## Mus musculus Mterf2, Transcription termination factor 2, mitochondrial [Q8BKY8]

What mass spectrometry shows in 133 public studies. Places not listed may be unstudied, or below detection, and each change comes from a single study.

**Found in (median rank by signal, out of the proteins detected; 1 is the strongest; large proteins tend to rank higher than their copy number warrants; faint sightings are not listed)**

right ventricle  rank 1300 of 4800 (4 studies, 1200 to 1600)
left ventricle  rank 1400 of 4700 (6 studies, 1100 to 1600)
heart left ventricle  rank 1500 of 4600 (4 studies, 770 to 2400)
cardiomyocytes  rank 970 of 1800 (3 studies, 710 to 1000)
heart  rank 1500 of 4400 (21 studies, middle half 1200 to 1900)
left atrium  rank 1800 of 5300 (2 studies, 1400 to 2100)
right atrium  rank 1900 of 5500 (2 studies, 1600 to 2200)
NSC-34 cells  rank 2100 of 6300 (1 study)
midbrain  rank 1900 of 5100 (1 study)
soleus muscle  rank 1900 of 4900 (4 studies, 1800 to 2800)
heart infarct border zone  rank 1600 of 2900 (1 study)
brown adipose tissue  rank 2200 of 5300 (6 studies, 1500 to 2900)
cortex  rank 2500 of 6700 (1 study)
MIN6 cells  rank 3100 of 8300 (1 study)
adipose tissue  rank 2800 of 6500 (1 study)
diaphragm  rank 2800 of 6100 (1 study)
skeletal muscle  rank 2500 of 4600 (3 studies, 1800 to 3000)
quadriceps muscle  rank 2500 of 4700 (2 studies, 1800 to 3300)
gastrocnemius muscle  rank 2400 of 4100 (3 studies, 1800 to 3400)
nucleus accumbens  rank 2800 of 5400 (1 study)
brain endothelial cells  rank 3300 of 7200 (1 study)
dorsal root ganglion  rank 3700 of 8800 (2 studies, 3000 to 4500)
subcutaneous adipose tissue  rank 3800 of 8700 (1 study)
primary neurons  rank 4000 of 9200 (1 study)
cortical astrocytes  rank 3400 of 6500 (1 study)
astrocytes  rank 3400 of 6200 (1 study)
cerebellum  rank 3600 of 6900 (3 studies, 2400 to 4100)
hippocampal neurons  rank 3700 of 7300 (2 studies, 3000 to 4500)
striatum  rank 3900 of 7800 (3 studies, 1900 to 4500)
prefrontal cortex  rank 3500 of 6200 (1 study)
visceral adipose tissue  rank 4200 of 8700 (1 study)
kidney tubules  rank 3700 of 6600 (1 study)
brain  rank 3800 of 6700 (15 studies, middle half 3200 to 4400)
lung tumor  rank 3500 of 5500 (1 study)
CD4+ T cells  rank 4000 of 7100 (1 study)
thalamus  rank 4500 of 8800 (1 study)
hypothalamus  rank 4000 of 6700 (4 studies, 2300 to 4300)
glomerulus  rank 3900 of 6300 (1 study)
hippocampus  rank 4000 of 6800 (8 studies, middle half 3200 to 4500)
kidney  rank 4300 of 7400 (5 studies, 3500 to 4700)
cortical neurons  rank 4700 of 8600 (1 study)
B cells  rank 4400 of 7500 (1 study)
cerebral cortex  rank 4400 of 7100 (4 studies, 3800 to 5000)
liver  rank 4600 of 7800 (11 studies, middle half 3700 to 4900)
CD8+ T cells  rank 4600 of 7700 (1 study)
embryonic stem cells  rank 4900 of 7200 (1 study)
glomeruli  rank 5700 of 9700 (1 study)
stomach  rank 5100 of 7700 (1 study)
hepatoma cells  rank 5800 of 8600 (1 study)
lung  rank 6300 of 9700 (1 study)

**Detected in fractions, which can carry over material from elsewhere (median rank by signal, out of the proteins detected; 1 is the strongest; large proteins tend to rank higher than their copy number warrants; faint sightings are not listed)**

heart, mitochondria  rank 360 of 1500 (2 studies, 320 to 400)
hippocampus, synaptosomes  rank 900 of 5000 (1 study)
brown adipose tissue, mitochondria  rank 920 of 4300 (1 study)
brown adipocytes, mitochondria  rank 870 of 3200 (1 study)
heart left ventricle, soluble fraction  rank 1200 of 5500 (1 study)
heart, membranes  rank 1400 of 4900 (1 study)

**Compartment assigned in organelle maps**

mitochondrion  liver

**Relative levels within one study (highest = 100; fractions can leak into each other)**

right ventricle 100, left ventricle 99, right atrium 52, left atrium 49
heart 100, brain 50, skeletal muscle 35, stomach 26, down to large intestine 16
dorsal root ganglion 100, dorsal spinal cord 97, sciatic nerve 28

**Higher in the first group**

biceps femoris muscle of young mice; voluntary wheel running vs sedentary, male mice at ZT4: 1.7× (n=3)
biceps femoris muscle of young mice; voluntary wheel running vs sedentary, female mice at ZT4: 1.8× (n=3)
brain of C57BL/6J mice; 4 weeks vs 1 week of age: 1.9× (n=9)
mouse embryonic fibroblasts and early iPSC colonies during reprogramming with Yamanaka factors; CYLD-deficient vs wild-type, day 3 of reprogramming: 2.8× (n=3)
mouse embryonic fibroblasts and early iPSC colonies during reprogramming with Yamanaka factors; CYLD-deficient vs wild-type, day 4 of reprogramming: 2.7× (n=3)
mouse embryonic fibroblasts and early iPSC colonies during reprogramming with Yamanaka factors; day 3 vs day 0 of reprogramming, CYLD-deficient: 1.6× (n=3)
mouse EPP2 pancreatic cancer cells with doxycycline-induced Cas9; 50 nM rapamycin (40 h) vs DMSO in Elp3 knockout cells: 1.6× (n=5)
mini-gut organoids grown from mouse Lgr5+ intestinal stem cells in Matrigel; differentiated enterocyte-like state (Wnt inhibition with IWP-2) vs crypt-like state (Wnt stimulation with CHIR99021): 1.9× (n=3)
mini-gut organoids grown in Matrigel from mouse Lgr5+ intestinal stem cells; differentiated (Wnt inhibition, IWP-2) vs crypt-like (Wnt stimulation, CHIR99021): 1.9× (n=3)
kidney of C57BL/6J mice; 4 weeks vs 1 week of age: 1.8× (n=10)
ultrapure mitochondria isolated from liver of adult male C57BL/6N mice on a chow diet; IMT vs vehicle, both on a chow diet: 2× (n=3)
ultrapure mitochondria isolated from liver of adult male C57BL/6N mice on a high-fat diet; IMT vs vehicle, both on a high-fat diet: 2.2× (n=3)
liver of mice; high-fat diet vs normal chow diet: 1.6× (n=8)
subcutaneous white adipose tissue of male C57BL/6J mice; cold (5 °C) vs thermoneutral (30 °C), 3 weeks: 2× (n=5)

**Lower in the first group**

primary B cells from mouse lymph nodes; activated vs naive: 3.3× (n=3)
CD19+ B cells sorted from lymph nodes of adult C57BL/6 mice; LPS and IL-4 (24 h) vs naive: 2.7× (n=3)
B cells purified from lymph nodes of adult C57BL/6 mice; anti-CD40 (40 h) vs naive: 4.9× (n=3)
B cells purified from lymph nodes of adult C57BL/6 mice; anti-CD40 + IL-4 (40 h) vs naive: 2.8× (n=3)
B cells purified from lymph nodes of adult C57BL/6 mice; anti-IgM + anti-CD40 (40 h) vs naive: 2.4× (n=3)
B cells purified from lymph nodes of adult C57BL/6 mice; anti-IgM + anti-CD40 + IL-4 (40 h) vs naive: 4.4× (n=3)
B cells purified from lymph nodes of adult C57BL/6 mice; anti-IgM + IL-4 (40 h) vs naive: 4× (n=3)
primary CD4+ T cells from mice transduced with a Foxk1 vector vs primary CD4+ T cells from mice transduced with an empty vector; FOXK1 overexpression vs empty vector, non-stimulated: 1.5× (n=4)
EpCAM+ colonic epithelial cells sorted from distal colon of C57BL/6 mice; wild-type C. rodentium-attached cells (6 dpi) vs uninfected: 2.6× (n=3)
EpCAM+ colonic epithelial cells sorted from distal colon of C57BL/6 mice; CRM12 C. rodentium-attached cells (6 dpi) vs uninfected: 2.2× (n=3)
gastrocnemius muscle of adult male mice; muscle-specific Taz knockout vs wild type, both on high-fat diet with fish oil: 1.6× (n=4)
heart tissue of mice; heterozygous Chchd10 mutant knock-in vs wild type: 1.9× (n=4)
Percoll-purified mitochondria from hearts of mice; Tfam knockout vs control: 1.7× (n=2)
Percoll-purified mitochondria from hearts of mice; Mterf4 knockout vs control: 1.8× (n=4)
hearts of mice; AAV wild-type Rbm20 vs PBS, in wild-type mice: 1.5× (n=4)
hearts of mice; Rbm20-R636Q homozygous (DCM) vs wild type, both given PBS: 1.4× (n=4)
NP-40 soluble fraction of left ventricles of 14-17 week old mice; Rbm20 P635L knock-in vs wild type: 1.4× (n=6)
NP-40 soluble fraction of left ventricles of 14-17 week old mice; Rbm20 R636Q knock-in vs wild type: 1.4× (n=6)
intestinal epithelial cells isolated from the colon of mice; wild-type Citrobacter rodentium infection vs uninfected: 2.1× (n=2)
Lin-negative leukemia stem cells sorted from spleens of leukemic mice; Slc6a6 (TauT) knockout vs wild type: 1.6× (n=5)
right ventricle of mice; Pkp2 conditional knockout vs control: 1.7× (n=5)

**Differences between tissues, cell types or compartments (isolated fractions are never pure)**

Mus musculus nuclear extract; kidney vs liver, ZT4: 2.7× higher (n=3)
Mus musculus nuclear extract; kidney vs liver, ZT7: 3.3× higher (n=3)
Mus musculus nuclear extract; kidney vs liver, ZT10: 2.7× higher (n=3)
heart tissue of mice; left atrium vs left ventricle: 1.7× lower (n=3)
Mus musculus; liver vs brain: 1.5× lower (n=2)
heart tissue of mice; right atrium vs right ventricle: 1.9× lower (n=3)